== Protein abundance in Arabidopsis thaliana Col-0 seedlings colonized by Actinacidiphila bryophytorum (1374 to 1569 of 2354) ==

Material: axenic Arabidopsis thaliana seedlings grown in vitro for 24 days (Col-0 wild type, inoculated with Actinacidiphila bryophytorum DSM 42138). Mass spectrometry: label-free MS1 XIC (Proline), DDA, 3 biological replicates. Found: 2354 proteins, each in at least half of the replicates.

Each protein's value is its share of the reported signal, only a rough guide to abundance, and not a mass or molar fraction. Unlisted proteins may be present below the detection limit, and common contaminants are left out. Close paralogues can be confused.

rank	symbol	protein	share (ppm)
1374	FTSZ2-2	Cell division protein FtsZ homolog 2-2, chloroplastic	50
1375	PK	Pyridoxal kinase	50
1376	ACP2	Acyl carrier protein 2, chloroplastic	50
1377	ISS1	Aromatic aminotransferase ISS1	50
1378	VHA-F	V-type proton ATPase subunit F	50
1379	rpoC1	DNA-directed RNA polymerase subunit beta'	50
1380	At2g37690	phosphoribosylaminoimidazole carboxylase, putative / AIR carboxylase, putative	50
1381	At4g09040	RNA-binding (RRM/RBD/RNP motifs) family protein	50
1382	SSU3	3-isopropylmalate dehydratase small subunit 3	50
1383	PER37	Peroxidase 37	50
1384	At4g33760	Aspartate--tRNA ligase, chloroplastic/mitochondrial	50
1385	SPP	Stromal processing peptidase, chloroplastic	49
1386	At4g17560	Large ribosomal subunit protein bL19cz	49
1387	At1g18070	Translation elongation factor EF1A/initiation factor IF2gamma family protein	49
1388	At4g17830	Acetylornithine deacetylase	49
1389	DVR	Divinyl chlorophyllide a 8-vinyl-reductase, chloroplastic	49
1390	ATHX	Thioredoxin X, chloroplastic	49
1391	ABC1K3	Protein ACTIVITY OF BC1 COMPLEX KINASE 3, chloroplastic	49
1392	At3g53180	glutamate-ammonia ligases	49
1393	At3g26720	Alpha-mannosidase At3g26720	49
1394	KAS2	3-oxoacyl-[acyl-carrier-protein] synthase II, chloroplastic	49
1395	At4g10300	RmlC-like cupins superfamily protein	48
1396	FTSH4	ATP-dependent zinc metalloprotease FTSH 4, mitochondrial	48
1397	FKBP12	Peptidyl-prolyl cis-trans isomerase FKBP12	48
1398	At3g08943	ARM repeat superfamily protein	48
1399	At1g15730	Cobalamin biosynthesis CobW-like protein	48
1400	RPL28	Large ribosomal subunit protein bL28c	48
1401	SCY1	Preprotein translocase subunit SCY1, chloroplastic	48
1402	PAP9	Probable plastid-lipid-associated protein 9, chloroplastic	48
1403	ERF1-1	Eukaryotic peptide chain release factor subunit 1-1	48
1404	KEA2	K(+) efflux antiporter 2, chloroplastic	48
1405	At4g00165	Putative lipid-binding protein At4g00165	47
1406	PNSB1	Photosynthetic NDH subunit of subcomplex B 1, chloroplastic	47
1407	NAP1;3	Nucleosome assembly protein 1;3	47
1408	CYN	Cyanate hydratase	47
1409	CYP20-1	Peptidyl-prolyl cis-trans isomerase CYP20-1	47
1410	At1g30630	Coatomer subunit epsilon-1	47
1411	SCPL8	Serine carboxypeptidase-like 8	47
1412	SOX	Sulfite oxidase	47
1413	AIG2B	Protein AIG2 B	47
1414	AKHSDH1	Bifunctional aspartokinase/homoserine dehydrogenase 1, chloroplastic	47
1415	CYP28	Peptidyl-prolyl cis-trans isomerase CYP28, chloroplastic	47
1416	CP12-1	Calvin cycle protein CP12-1, chloroplastic	46
1417	At1g27090	glycine-rich protein	46
1418	TPL	Protein TOPLESS	46
1419	FLU	Protein FLUORESCENT IN BLUE LIGHT, chloroplastic	46
1420	BTF3	Basic transcription factor 3	46
1421	TGD2	Protein TRIGALACTOSYLDIACYLGLYCEROL 2, chloroplastic	45
1422	GDPDL3	Glycerophosphodiester phosphodiesterase GDPDL3	45
1423	LIL3.1	Light-harvesting complex-like protein 3 isotype 1, chloroplastic	45
1424	At5g19140	Aluminium induced protein with YGL and LRDR motifs	45
1425	DJA6	Chaperone protein dnaJ A6, chloroplastic	45
1426	GSTT1	Glutathione S-transferase T1	45
1427	GC1	Epimerase family protein SDR39U1 homolog, chloroplastic	44
1428	TOC33	Translocase of chloroplast 33, chloroplastic	44
1429	NAI2	TSA1-like protein	44
1430	PHB6	Prohibitin-6, mitochondrial	44
1431	At4g26870	Aspartate--tRNA ligase 1, cytoplasmic	44
1432	At1g73230	Nascent polypeptide-associated complex subunit beta	44
1433	BGLU42	Beta-glucosidase 42	44
1434	CYP19-4	Peptidyl-prolyl cis-trans isomerase CYP19-4	44
1435	UBC36	Ubiquitin-conjugating enzyme E2 36	44
1436	AIP1-2	Actin-interacting protein 1-2	44
1437	PAB1	Proteasome subunit alpha type-2-A	44
1438	ndhU	NAD(P)H-quinone oxidoreductase subunit U, chloroplastic	43
1439	At5g46580	Pentatricopeptide repeat-containing protein At5g46580, chloroplastic	43
1440	RH6	DEAD-box ATP-dependent RNA helicase 6	43
1441	GAL1	Galactokinase	43
1442	At1g47710	Serpin-ZX	43
1443	CXE12	Probable carboxylesterase 12	43
1444	PNSL1	Photosynthetic NDH subunit of lumenal location 1, chloroplastic	42
1445	SPS1	Sucrose-phosphate synthase 1	42
1446	PAP8	Probable plastid-lipid-associated protein 8, chloroplastic	42
1447	SBT1.4	Subtilisin-like protease SBT1.4	42
1448	DJ1E	DJ-1 protein homolog E	42
1449	IMPA1	Importin subunit alpha-1	42
1450	At4g20840	Berberine bridge enzyme-like 21	42
1451	HO1	Heme oxygenase 1, chloroplastic	42
1452	OXP1	5-oxoprolinase 1	41
1453	PRS4	Ribose-phosphate pyrophosphokinase 4	41
1454	BG2	Glucan endo-1,3-beta-glucosidase, acidic isoform	41
1455	ndhI	NAD(P)H-quinone oxidoreductase subunit I, chloroplastic	41
1456	PSA3	Photosystem I assembly factor PSA3, chloroplastic	41
1457	SSL9	Protein STRICTOSIDINE SYNTHASE-LIKE 9	41
1458	OVA1	Methionine--tRNA ligase, chloroplastic/mitochondrial	41
1459	ASPG1	Protein ASPARTIC PROTEASE IN GUARD CELL 1	41
1460	RANBP1C	Ran-binding protein 1 homolog c	41
1461	At1g72550	Phenylalanine--tRNA ligase beta subunit, cytoplasmic	41
1462	OST1B	Dolichyl-diphosphooligosaccharide--protein glycosyltransferase subunit 1B	41
1463	RD21B	Probable cysteine protease RD21B	40
1464	DRP2B	Dynamin-2B	40
1465	PURA1	Transcription factor Pur-alpha 1	40
1466	IF3-2	Translation initiation factor IF3-2, chloroplastic	40
1467	HPR2	Glyoxylate/hydroxypyruvate reductase A HPR2	40
1468	CJD1	Protein CHLOROPLAST J-LIKE DOMAIN 1, chloroplastic	40
1469	At1g23130	Polyketide cyclase/dehydrase and lipid transport superfamily protein	40
1470	EARLI1	Lipid transfer protein EARLI 1	40
1471	DRP2A	Dynamin-2A	40
1472	At3g14220	GDSL esterase/lipase At3g14220	40
1473	PHB1	Prohibitin-1, mitochondrial	40
1474	At3g17020	Adenine nucleotide alpha hydrolases-like superfamily protein	40
1475	KTI4	Kunitz trypsin inhibitor 4	40
1476	MUR1	GDP-mannose 4,6 dehydratase 2	40
1477	PIP2-8	Probable aquaporin PIP2-8	39
1478	At5g02940	Putative ion channel POLLUX-like 1	39
1479	GSTZ1	Glutathione S-transferase Z1	39
1480	SEC13A	Protein transport protein SEC13 homolog A	39
1481	At4g13200	Uncharacterized protein At4g13200, chloroplastic	39
1482	SSL12	Protein STRICTOSIDINE SYNTHASE-LIKE 12	39
1483	UGT74D1	UDP-glycosyltransferase 74D1	39
1484	At5g16400	Thioredoxin F2, chloroplastic	39
1485	LACS6	Long chain acyl-CoA synthetase 6, peroxisomal	39
1486	ABCI7	Protein ABCI7, chloroplastic	39
1487	APG3	Peptide chain release factor APG3, chloroplastic	39
1488	At2g25830	Probable transcriptional regulatory protein At2g25830	39
1489	ISPE	4-diphosphocytidyl-2-C-methyl-D-erythritol kinase, chloroplastic	39
1490	At3g07670	Rubisco methyltransferase family protein	39
1491	DEGP2	Protease Do-like 2, chloroplastic	39
1492	RPL31A	Large ribosomal subunit protein eL31z	39
1493	CPK3	Calcium-dependent protein kinase 3	39
1494	UBC35	Ubiquitin-conjugating enzyme E2 35	38
1495	ARGAH1	Arginase 1, mitochondrial	38
1496	KIN14A	Kinesin-like protein KIN-14A	38
1497	HS1	Stress-response A/B barrel domain-containing protein HS1	38
1498	rpoA	DNA-directed RNA polymerase subunit alpha	38
1499	At4g30140	GDSL esterase/lipase At4g30140	38
1500	NTF2	Nuclear transport factor 2	38
1501	PIFI	Protein POST-ILLUMINATION CHLOROPHYLL FLUORESCENCE INCREASE, chloroplastic	38
1502	At3g02760	Histidine--tRNA ligase, cytoplasmic	38
1503	At5g51010	Rubredoxin-like superfamily protein	38
1504	BPA1	Binding partner of ACD11 1	38
1505	RPL35	Large ribosomal subunit protein bL35c	38
1506	NUCL1	Nucleolin 1	38
1507	RH38	DEAD-box ATP-dependent RNA helicase 38	38
1508	RPS31	Small ribosomal subunit protein bTHXc	38
1509	At4g13360	3-hydroxyisobutyryl-CoA hydrolase-like protein 3, mitochondrial	38
1510	At3g11780	MD-2-related lipid recognition domain-containing protein / ML domain-containing protein	37
1511	AK1	Aspartokinase 1, chloroplastic	37
1512	At5g66090	unknown protein	37
1513	OSM34	Osmotin-like protein OSM34	37
1514	GAMMACA3	Gamma carbonic anhydrase 3, mitochondrial	37
1515	IGMT4	Indole glucosinolate O-methyltransferase 4	37
1516	At1g42960	expressed protein localized to the inner membrane of the chloroplast.	37
1517	UEV1D	Ubiquitin-conjugating enzyme E2 variant 1D	37
1518	CBR1	NADH--cytochrome b5 reductase 1	37
1519	rpl23-A	Large ribosomal subunit protein uL23cz/uL23cy	37
1520	PGIP2	Polygalacturonase inhibitor 2	37
1521	ASN3	Asparagine synthetase [glutamine-hydrolyzing] 3	37
1522	At5g23250	Succinate--CoA ligase [ADP-forming] subunit alpha-2, mitochondrial	37
1523	RPS29A	Small ribosomal subunit protein uS14z/uS14y/uS14x	37
1524	RIBA1	Bifunctional riboflavin biosynthesis protein RIBA 1, chloroplastic	37
1525	SYCO	Cysteine--tRNA ligase, chloroplastic/mitochondrial	36
1526	At1g54220	Dihydrolipoyllysine-residue acetyltransferase component 3 of pyruvate dehydrogenase complex, mitochondrial	36
1527	SBT1.8	Subtilisin-like protease SBT1.8	36
1528	XTH17	Probable xyloglucan endotransglucosylase/hydrolase protein 17	36
1529	ABCB28	ABC transporter B family member 28	36
1530	TIL	Temperature-induced lipocalin-1	36
1531	UGE1	Bifunctional UDP-glucose 4-epimerase and UDP-xylose 4-epimerase 1	36
1532	TPR2	Topless-related protein 2	36
1533	ACP4	Acyl carrier protein 4, chloroplastic	36
1534	AARE	Acylamino-acid-releasing enzyme	36
1535	TMN9	Transmembrane 9 superfamily member 9	36
1536	NRP1	Nodulin-related protein 1	36
1537	MMT1	Methionine S-methyltransferase	36
1538	RABG3A	Ras-related protein RABG3a	36
1539	SQD1	UDP-sulfoquinovose synthase, chloroplastic	36
1540	HOZ	Non-canonical heme oxygenase HOZ, chloroplastic	36
1541	At3g12080	GTP-binding family protein	35
1542	At1g70820	phosphoglucomutase, putative / glucose phosphomutase, putative	35
1543	RFNR1	Ferredoxin--NADP reductase, root isozyme 1, chloroplastic	35
1544	VLN4	Villin-4	35
1545	At2g30695	FUNCTIONS IN: molecular_function unknown	35
1546	At2g25970	KH domain-containing protein	35
1547	ABCE2	ABC transporter E family member 2	35
1548	PAPP5	Serine/threonine-protein phosphatase 5	35
1549	PPA1	Soluble inorganic pyrophosphatase 1	35
1550	CYC1-2	Cytochrome c1 2, heme protein, mitochondrial	35
1551	ASNAP2	Alpha-soluble NSF attachment protein 2	35
1552	ISPD	2-C-methyl-D-erythritol 4-phosphate cytidylyltransferase, chloroplastic	35
1553	CLB	Calcium-dependent lipid-binding protein	35
1554	SAMC1	S-adenosylmethionine carrier 1, chloroplastic/mitochondrial	34
1555	TIF3D1	Eukaryotic translation initiation factor 3 subunit D	34
1556	At1g08110	Lactoylglutathione lyase	34
1557	PNSL4	Photosynthetic NDH subunit of lumenal location 4, chloroplastic	34
1558	At1g18060	unknown protein	34
1559	ALDH3I1	Aldehyde dehydrogenase family 3 member I1, chloroplastic	34
1560	DAAT	D-amino-acid transaminase, chloroplastic	34
1561	RPN9A	26S proteasome non-ATPase regulatory subunit 13 homolog A	34
1562	CYCLASE1	Cyclase-like protein 1	34
1563	TMN8	Transmembrane 9 superfamily member 8	34
1564	RBG5	Glycine-rich RNA-binding protein 5, mitochondrial	34
1565	At5g64250	Aldolase-type TIM barrel family protein	34
1566	At3g43540	Protein of unknown function (DUF1350)	34
1567	HP30-1	Chloroplastic import inner membrane translocase subunit HP30-1	34
1568	OEP37	Outer envelope pore protein 37, chloroplastic	33
1569	DCD	Bifunctional D-cysteine desulfhydrase/1-aminocyclopropane-1-carboxylate deaminase, mitochondrial	33